== NPF8.3, Protein NRT1/ PTR FAMILY 8.3, Arabidopsis thaliana [P46032] ==

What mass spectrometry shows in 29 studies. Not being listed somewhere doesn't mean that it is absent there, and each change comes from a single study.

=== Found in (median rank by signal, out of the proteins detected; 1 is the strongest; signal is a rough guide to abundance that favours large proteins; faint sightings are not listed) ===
seed	rank 1300 of 7800 (1 study)
root	rank 1500 of 5700 (6 studies, 740 to 2600)
cultured cells	rank 1400 of 3500 (3 studies, 1400 to 2800)
leaf epidermis (Arabidopsis thaliana with Fusarium graminearum)	rank 1800 of 3600 (1 study)
seedling	rank 2100 of 4800 (10 studies, middle half 1900 to 2800)
leaf	rank 1800 of 2600 (1 study)
leaf epidermis	rank 2200 of 3700 (1 study)
cell suspension culture	rank 2600 of 4800 (1 study)
whole plant	rank 2600 of 4600 (3 studies, 2200 to 3700)

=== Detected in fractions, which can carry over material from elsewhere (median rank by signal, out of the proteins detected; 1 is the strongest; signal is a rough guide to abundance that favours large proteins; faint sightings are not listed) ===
root, plasma membrane	rank 360 of 4800 (1 study)
seed, polysomes	rank 860 of 5300 (1 study)
cultured cells, clathrin-coated vesicles	rank 720 of 3400 (1 study)
leaf, membranes	rank 660 of 2600 (1 study)

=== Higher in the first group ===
nitrogen starvation vs control with nitrogen [Arabidopsis thaliana Col-0 plants]: 1.6× (n=4)
nitrogen starvation vs control with nitrogen, in atg5 knockout [Arabidopsis thaliana plants]: 45× (n=4)
nitrogen starvation vs control with nitrogen, in atg8 nine-gene mutant [Arabidopsis thaliana plants]: 18× (n=4)

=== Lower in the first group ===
proUBQ10::sfGFP-MfnG (OMY-producing) vs wild type [roots of 14-day-old Arabidopsis thaliana seedlings grown on MS Gelzan plates]: 1.5× (n=3)